APZ42_032061 (Carnitine O-palmitoyltransferase) in Daphnia magna

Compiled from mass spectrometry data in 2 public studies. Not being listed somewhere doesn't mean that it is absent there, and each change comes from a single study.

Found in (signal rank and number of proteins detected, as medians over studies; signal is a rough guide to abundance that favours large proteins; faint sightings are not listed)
* gut — #1200 of 5000 (1 study)
* whole body — #1400 of 4400 (1 study)
* whole organism — #1100 of 2300 (1 study)